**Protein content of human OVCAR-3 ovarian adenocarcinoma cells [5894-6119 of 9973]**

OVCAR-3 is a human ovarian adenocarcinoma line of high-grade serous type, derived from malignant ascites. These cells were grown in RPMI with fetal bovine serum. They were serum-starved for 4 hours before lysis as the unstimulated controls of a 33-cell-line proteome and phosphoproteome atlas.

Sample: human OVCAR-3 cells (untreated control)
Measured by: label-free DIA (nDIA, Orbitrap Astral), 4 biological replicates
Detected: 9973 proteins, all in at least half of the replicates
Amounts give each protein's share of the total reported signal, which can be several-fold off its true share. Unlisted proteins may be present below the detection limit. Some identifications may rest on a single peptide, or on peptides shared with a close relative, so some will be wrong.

EEF1AKMT4, EEF1A lysine methyltransferase 4 [P0DPD7] — 13 ppm
SLC2A2, Solute carrier family 2, facilitated glucose transporter member 2 [P11168] — 13 ppm
PPP1R2, Protein phosphatase inhibitor 2 [P41236] — 13 ppm
AGPAT2, 1-acyl-sn-glycerol-3-phosphate acyltransferase beta [O15120] — 13 ppm
C19orf25, UPF0449 protein C19orf25 [Q9UFG5] — 13 ppm
UTP23, rRNA-processing protein UTP23 homolog [Q9BRU9] — 13 ppm
KBTBD7, Kelch repeat and BTB domain-containing protein 7 [Q8WVZ9] — 13 ppm
STK38L, Serine/threonine-protein kinase 38-like [Q9Y2H1] — 13 ppm
MBIP, MAP3K12-binding inhibitory protein 1 [Q9NS73] — 13 ppm
YJU2, Splicing factor YJU2 [Q9BW85] — 13 ppm
CD320, CD320 antigen [Q9NPF0] — 13 ppm
PVR, Poliovirus receptor [P15151] — 13 ppm
USF2, Upstream stimulatory factor 2 [Q15853] — 13 ppm
ATP9A, Probable phospholipid-transporting ATPase IIA [O75110] — 13 ppm
ARMC9, LisH domain-containing protein ARMC9 [Q7Z3E5] — 13 ppm
NKTR, NK-tumor recognition protein [P30414] — 13 ppm
CASTOR2, Cytosolic arginine sensor for mTORC1 subunit 2 [A6NHX0] — 13 ppm
ZCCHC4, rRNA N(6)-adenosine-methyltransferase ZCCHC4 [Q9H5U6] — 13 ppm
CYP4F11, Cytochrome P450 4F11 [Q9HBI6] — 13 ppm
KSR1, Kinase suppressor of Ras 1 [Q8IVT5] — 13 ppm
ARHGAP27, Rho GTPase-activating protein 27 [Q6ZUM4] — 13 ppm
CFAP36, Cilia- and flagella-associated protein 36 [Q96G28] — 13 ppm
CELF2, CUGBP Elav-like family member 2 [O95319] — 13 ppm
ZBED1, E3 SUMO-protein ligase ZBED1 [O96006] — 13 ppm
MYLK, Myosin light chain kinase, smooth muscle [Q15746] — 13 ppm
NCOA6, Nuclear receptor coactivator 6 [Q14686] — 13 ppm
SACS, Sacsin [Q9NZJ4] — 13 ppm
RALGAPA2, Ral GTPase-activating protein subunit alpha-2 [Q2PPJ7] — 13 ppm
ATL1, Atlastin-1 [Q8WXF7] — 13 ppm
SAMD9, Sterile alpha motif domain-containing protein 9 [Q5K651] — 13 ppm
MEX3A, RNA-binding protein MEX3A [A1L020] — 13 ppm
BEND3, BEN domain-containing protein 3 [Q5T5X7] — 13 ppm
CDK15, Cyclin-dependent kinase 15 [Q96Q40] — 13 ppm
KDM3A, Lysine-specific demethylase 3A [Q9Y4C1] — 13 ppm
PLEKHA6, Pleckstrin homology domain-containing family A member 6 [Q9Y2H5] — 13 ppm
ZNF787, Zinc finger protein 787 [Q6DD87] — 13 ppm
ASAP2, Arf-GAP with SH3 domain, ANK repeat and PH domain-containing protein 2 [O43150] — 13 ppm
S100A1, Protein S100-A1 [P23297] — 13 ppm
SOX21, Transcription factor SOX-21 [Q9Y651] — 13 ppm
POMGNT2, Protein O-linked-mannose beta-1,4-N-acetylglucosaminyltransferase 2 [Q8NAT1] — 13 ppm
OCC1, Overexpressed in colon carcinoma 1 protein [Q8TAD7] — 13 ppm
MTO1, 5-taurinomethyluridine-[tRNA] synthase subunit MTO1, mitochondrial [Q9Y2Z2] — 13 ppm
ATE1, Arginyl-tRNA--protein transferase 1 [O95260] — 13 ppm
EXTL2, Exostosin-like 2 [Q9UBQ6] — 13 ppm
MPLKIP, M-phase-specific PLK1-interacting protein [Q8TAP9] — 13 ppm
VTI1A, Vesicle transport through interaction with t-SNAREs homolog 1A [Q96AJ9] — 13 ppm
PCBD2, Pterin-4-alpha-carbinolamine dehydratase 2 [Q9H0N5] — 13 ppm
PPCDC, Phosphopantothenoylcysteine decarboxylase [Q96CD2] — 13 ppm
MSANTD2, Myb/SANT-like DNA-binding domain-containing protein 2 [Q6P1R3] — 13 ppm
LBH, Protein LBH [Q53QV2] — 13 ppm
YBEY, Endoribonuclease YbeY [P58557] — 13 ppm
POLG, DNA polymerase subunit gamma-1 [P54098] — 13 ppm
SEMA4B, Semaphorin-4B [Q9NPR2] — 13 ppm
CCDC71, Coiled-coil domain-containing protein 71 [Q8IV32] — 13 ppm
TEFM, Transcription elongation factor, mitochondrial [Q96QE5] — 12 ppm
LGALS9, Galectin-9 [O00182] — 12 ppm
SUOX, Sulfite oxidase, mitochondrial [P51687] — 12 ppm
TTC5, Tetratricopeptide repeat protein 5 [Q8N0Z6] — 12 ppm
KMT2D, Histone-lysine N-methyltransferase 2D [O14686] — 12 ppm
TRMT10A, tRNA methyltransferase 10 homolog A [Q8TBZ6] — 12 ppm
ZCRB1, Zinc finger CCHC-type and RNA-binding motif-containing protein 1 [Q8TBF4] — 12 ppm
TASOR2, Protein TASOR 2 [Q5VWN6] — 12 ppm
FAM89A, Protein FAM89A [Q96GI7] — 12 ppm
LONP2, Lon protease homolog 2, peroxisomal [Q86WA8] — 12 ppm
ATP8B1, Phospholipid-transporting ATPase IC [O43520] — 12 ppm
SLC31A1, High affinity copper uptake protein 1 [O15431] — 12 ppm
ISG20L2, Interferon-stimulated 20 kDa exonuclease-like 2 [Q9H9L3] — 12 ppm
NUDT10, Diphosphoinositol polyphosphate phosphohydrolase 3-alpha [Q8NFP7] — 12 ppm
UCK1, Uridine-cytidine kinase 1 [Q9HA47] — 12 ppm
EPHB1, Ephrin type-B receptor 1 [P54762] — 12 ppm
MPHOSPH6, M-phase phosphoprotein 6 [Q99547] — 12 ppm
DNAJB14, DnaJ homolog subfamily B member 14 [Q8TBM8] — 12 ppm
CPNE8, Copine-8 [Q86YQ8] — 12 ppm
CLSPN, Claspin [Q9HAW4] — 12 ppm
CHPF2, Chondroitin sulfate glucuronyltransferase [Q9P2E5] — 12 ppm
ARL15, ADP-ribosylation factor-like protein 15 [Q9NXU5] — 12 ppm
BLOC1S6, Biogenesis of lysosome-related organelles complex 1 subunit 6 [Q9UL45] — 12 ppm
MTMR14, Phosphatidylinositol-3,5-bisphosphate 3-phosphatase MTMR14 [Q8NCE2] — 12 ppm
LRRC8C, Volume-regulated anion channel subunit LRRC8C [Q8TDW0] — 12 ppm
CAPN15, Calpain-15 [O75808] — 12 ppm
HEATR6, HEAT repeat-containing protein 6 [Q6AI08] — 12 ppm
CALCOCO1, Calcium-binding and coiled-coil domain-containing protein 1 [Q9P1Z2] — 12 ppm
WDR13, WD repeat-containing protein 13 [Q9H1Z4] — 12 ppm
WRN, Bifunctional 3'-5' exonuclease/ATP-dependent helicase WRN [Q14191] — 12 ppm
OXNAD1, Oxidoreductase NAD-binding domain-containing protein 1 [Q96HP4] — 12 ppm
NFXL1, NF-X1-type zinc finger protein NFXL1 [Q6ZNB6] — 12 ppm
ACAD8, Isobutyryl-CoA dehydrogenase, mitochondrial [Q9UKU7] — 12 ppm
PLXNB1, Plexin-B1 [O43157] — 12 ppm
RDH10, Retinol dehydrogenase 10 [Q8IZV5] — 12 ppm
ZGPAT, Zinc finger CCCH-type with G patch domain-containing protein [Q8N5A5] — 12 ppm
TRIM5, Tripartite motif-containing protein 5 [Q9C035] — 12 ppm
TOPBP1, DNA topoisomerase 2-binding protein 1 [Q92547] — 12 ppm
VAMP5, Vesicle-associated membrane protein 5 [O95183] — 12 ppm
FBXO30, F-box only protein 30 [Q8TB52] — 12 ppm
TNIK, TRAF2 and NCK-interacting protein kinase [Q9UKE5] — 12 ppm
BCAP29, B-cell receptor-associated protein 29 [Q9UHQ4] — 12 ppm
PLEKHA1, Pleckstrin homology domain-containing family A member 1 [Q9HB21] — 12 ppm
ITGB3, Integrin beta-3 [P05106] — 12 ppm
ADCK5, Uncharacterized aarF domain-containing protein kinase 5 [Q3MIX3] — 12 ppm
BIN1, Myc box-dependent-interacting protein 1 [O00499] — 12 ppm
FZD6, Frizzled-6 [O60353] — 12 ppm
ARMCX1, Armadillo repeat-containing X-linked protein 1 [Q9P291] — 12 ppm
TMEM230, Transmembrane protein 230 [Q96A57] — 12 ppm
HDAC5, Histone deacetylase 5 [Q9UQL6] — 12 ppm
PARP12, Protein mono-ADP-ribosyltransferase PARP12 [Q9H0J9] — 12 ppm
TUT4, Terminal uridylyltransferase 4 [Q5TAX3] — 12 ppm
INSR, Insulin receptor [P06213] — 12 ppm
MAX, Protein max [P61244] — 12 ppm
POP5, Ribonuclease P/MRP protein subunit POP5 [Q969H6] — 12 ppm
EPG5, Ectopic P granules protein 5 homolog [Q9HCE0] — 12 ppm
FEM1B, Protein fem-1 homolog B [Q9UK73] — 12 ppm
SLC25A25, Mitochondrial adenyl nucleotide antiporter SLC25A25 [Q6KCM7] — 12 ppm
RBP7, Retinoid-binding protein 7 [Q96R05] — 12 ppm
RIOK3, Serine/threonine-protein kinase RIO3 [O14730] — 12 ppm
SMC5, Structural maintenance of chromosomes protein 5 [Q8IY18] — 12 ppm
SCAMP4, Secretory carrier-associated membrane protein 4 [Q969E2] — 12 ppm
GFOD2, Glucose-fructose oxidoreductase domain-containing protein 2 [Q3B7J2] — 12 ppm
FAM117B, Protein FAM117B [Q6P1L5] — 12 ppm
NSMCE1, Non-structural maintenance of chromosomes element 1 homolog [Q8WV22] — 12 ppm
LIN9, Protein lin-9 homolog [Q5TKA1] — 12 ppm
ZFP36L1, mRNA decay activator protein ZFP36L1 [Q07352] — 12 ppm
MKLN1, Muskelin [Q9UL63] — 12 ppm
GFOD1, Glucose-fructose oxidoreductase domain-containing protein 1 [Q9NXC2] — 12 ppm
TRAPPC12, Trafficking protein particle complex subunit 12 [Q8WVT3] — 12 ppm
ZMAT2, Zinc finger matrin-type protein 2 [Q96NC0] — 12 ppm
PTPRA, Receptor-type tyrosine-protein phosphatase alpha [P18433] — 12 ppm
CENPI, Centromere protein I [Q92674] — 12 ppm
ABCC4, ATP-binding cassette sub-family C member 4 [O15439] — 12 ppm
VPS8, Vacuolar protein sorting-associated protein 8 homolog [Q8N3P4] — 12 ppm
PLSCR1, Phospholipid scramblase 1 [O15162] — 12 ppm
EBF3, Transcription factor COE3 [Q9H4W6] — 12 ppm
MLLT1, Protein ENL [Q03111] — 12 ppm
BSDC1, BSD domain-containing protein 1 [Q9NW68] — 12 ppm
GSKIP, GSK3B-interacting protein [Q9P0R6] — 12 ppm
UNC93B1, Protein unc-93 homolog B1 [Q9H1C4] — 12 ppm
RIOK2, Serine/threonine-protein kinase RIO2 [Q9BVS4] — 12 ppm
MTERF3, Transcription termination factor 3, mitochondrial [Q96E29] — 12 ppm
DDX59, Probable ATP-dependent RNA helicase DDX59 [Q5T1V6] — 12 ppm
SLC5A6, Sodium-dependent multivitamin transporter [Q9Y289] — 12 ppm
AP3M2, AP-3 complex subunit mu-2 [P53677] — 12 ppm
CDC37L1, Hsp90 co-chaperone Cdc37-like 1 [Q7L3B6] — 12 ppm
UHRF2, E3 ubiquitin-protein ligase UHRF2 [Q96PU4] — 12 ppm
CYB5R4, Cytochrome b5 reductase 4 [Q7L1T6] — 12 ppm
SYNPO, Synaptopodin [Q8N3V7] — 12 ppm
SMC6, Structural maintenance of chromosomes protein 6 [Q96SB8] — 12 ppm
CARD10, Caspase recruitment domain-containing protein 10 [Q9BWT7] — 12 ppm
RB1CC1, RB1-inducible coiled-coil protein 1 [Q8TDY2] — 12 ppm
TOP3B, DNA topoisomerase 3-beta-1 [O95985] — 12 ppm
GPS2, G protein pathway suppressor 2 [Q13227] — 12 ppm
JTB, Protein JTB [O76095] — 12 ppm
EBAG9, Receptor-binding cancer antigen expressed on SiSo cells [O00559] — 12 ppm
SNX11, Sorting nexin-11 [Q9Y5W9] — 12 ppm
VTCN1, V-set domain-containing T-cell activation inhibitor 1 [Q7Z7D3] — 12 ppm
COQ7, NADPH-dependent 3-demethoxyubiquinone 3-hydroxylase, mitochondrial [Q99807] — 12 ppm
NSRP1, Nuclear speckle splicing regulatory protein 1 [Q9H0G5] — 12 ppm
TTC28, Tetratricopeptide repeat protein 28 [Q96AY4] — 12 ppm
OGDHL, 2-oxoglutarate dehydrogenase-like, mitochondrial [Q9ULD0] — 12 ppm
DSN1, Kinetochore-associated protein DSN1 homolog [Q9H410] — 12 ppm
PCDHB15, Protocadherin beta-15 [Q9Y5E8] — 12 ppm
TRAPPC8, Trafficking protein particle complex subunit 8 [Q9Y2L5] — 12 ppm
CPA4, Carboxypeptidase A4 [Q9UI42] — 12 ppm
CALCOCO2, Calcium-binding and coiled-coil domain-containing protein 2 [Q13137] — 12 ppm
CAPN7, Calpain-7 [Q9Y6W3] — 12 ppm
TMEM126B, Complex I assembly factor TMEM126B, mitochondrial [Q8IUX1] — 12 ppm
ACTR6, Actin-related protein 6 [Q9GZN1] — 12 ppm
MINK1, Misshapen-like kinase 1 [Q8N4C8] — 12 ppm
MID1, E3 ubiquitin-protein ligase Midline-1 [O15344] — 12 ppm
MRPL51, Large ribosomal subunit protein mL51 [Q4U2R6] — 12 ppm
MAGI1, Membrane-associated guanylate kinase, WW and PDZ domain-containing protein 1 [Q96QZ7] — 12 ppm
MLKL, Mixed lineage kinase domain-like protein [Q8NB16] — 12 ppm
MTERF4, Transcription termination factor 4, mitochondrial [Q7Z6M4] — 12 ppm
KCMF1, E3 ubiquitin-protein ligase KCMF1 [Q9P0J7] — 12 ppm
MKRN1, E3 ubiquitin-protein ligase makorin-1 [Q9UHC7] — 12 ppm
SNIP1, Smad nuclear-interacting protein 1 [Q8TAD8] — 12 ppm
SDHC, Succinate dehydrogenase cytochrome b560 subunit, mitochondrial [Q99643] — 12 ppm
INO80C, INO80 complex subunit C [Q6PI98] — 12 ppm
GALNT6, Polypeptide N-acetylgalactosaminyltransferase 6 [Q8NCL4] — 12 ppm
ABL2, Tyrosine-protein kinase ABL2 [P42684] — 12 ppm
HINT3, Adenosine 5'-monophosphoramidase HINT3 [Q9NQE9] — 12 ppm
ORC1, Origin recognition complex subunit 1 [Q13415] — 12 ppm
ZNF813, Zinc finger protein 813 [Q6ZN06] — 12 ppm
DDX11, ATP-dependent DNA helicase DDX11 [Q96FC9] — 12 ppm
GTPBP2, GTP-binding protein 2 [Q9BX10] — 12 ppm
FAM32A, Protein FAM32A [Q9Y421] — 12 ppm
GET1, Guided entry of tail-anchored proteins factor 1 [O00258] — 12 ppm
FBXO45, F-box/SPRY domain-containing protein 1 [P0C2W1] — 12 ppm
LRRC8E, Volume-regulated anion channel subunit LRRC8E [Q6NSJ5] — 12 ppm
CCDC126, Coiled-coil domain-containing protein 126 [Q96EE4] — 12 ppm
VPS13B, Intermembrane lipid transfer protein VPS13B [Q7Z7G8] — 12 ppm
THAP12, 52 kDa repressor of the inhibitor of the protein kinase [O43422] — 12 ppm
TRIM44, Tripartite motif-containing protein 44 [Q96DX7] — 12 ppm
GAMT, Guanidinoacetate N-methyltransferase [Q14353] — 12 ppm
BSN, Protein bassoon [Q9UPA5] — 12 ppm
ZNF574, Zinc finger protein 574 [Q6ZN55] — 12 ppm
LPIN3, Phosphatidate phosphatase LPIN3 [Q9BQK8] — 12 ppm
C14orf119, Uncharacterized protein C14orf119 [Q9NWQ9] — 12 ppm
MASTL, Serine/threonine-protein kinase greatwall [Q96GX5] — 12 ppm
GPAM, Glycerol-3-phosphate acyltransferase 1, mitochondrial [Q9HCL2] — 12 ppm
KATNAL1, Katanin p60 ATPase-containing subunit A-like 1 [Q9BW62] — 12 ppm
ZFAND2B, AN1-type zinc finger protein 2B [Q8WV99] — 12 ppm
PLEKHA5, Pleckstrin homology domain-containing family A member 5 [Q9HAU0] — 12 ppm
ALKBH6, Probable RNA/DNA demethylase ALKBH6 [Q3KRA9] — 12 ppm
CBX4, E3 SUMO-protein ligase CBX4 [O00257] — 12 ppm
WDFY3, WD repeat and FYVE domain-containing protein 3 [Q8IZQ1] — 12 ppm
HOXC8, Homeobox protein Hox-C8 [P31273] — 12 ppm
JMY, Junction-mediating and -regulatory protein [Q8N9B5] — 12 ppm
ARK2N, Protein ARK2N [Q96B23] — 12 ppm
IFITM2, Interferon-induced transmembrane protein 2 [Q01629] — 12 ppm
CYHR1, Cysteine and histidine-rich protein 1 [Q6ZMK1] — 12 ppm
HAUS3, HAUS augmin-like complex subunit 3 [Q68CZ6] — 12 ppm
ABCD4, Lysosomal cobalamin transporter ABCD4 [O14678] — 12 ppm
COPRS, Coordinator of PRMT5 and differentiation stimulator [Q9NQ92] — 12 ppm
URGCP, Up-regulator of cell proliferation [Q8TCY9] — 12 ppm
TAF9B, Transcription initiation factor TFIID subunit 9B [Q9HBM6] — 12 ppm
ARHGEF10L, Rho guanine nucleotide exchange factor 10-like protein [Q9HCE6] — 12 ppm
SC5D, Lathosterol oxidase [O75845] — 12 ppm
MMS22L, Protein MMS22-like [Q6ZRQ5] — 12 ppm
RAD1, Cell cycle checkpoint protein RAD1 [O60671] — 12 ppm
GUCY1B1, Guanylate cyclase soluble subunit beta-1 [Q02153] — 12 ppm
ZFP36L2, mRNA decay activator protein ZFP36L2 [P47974] — 12 ppm
RUFY3, Protein RUFY3 [Q7L099] — 12 ppm
SARDH, Sarcosine dehydrogenase, mitochondrial [Q9UL12] — 12 ppm
BBX, HMG box transcription factor BBX [Q8WY36] — 12 ppm
EPHX2, Bifunctional epoxide hydrolase 2 [P34913] — 12 ppm
ZNF644, Zinc finger protein 644 [Q9H582] — 12 ppm
SUPT7L, STAGA complex 65 subunit gamma [O94864] — 12 ppm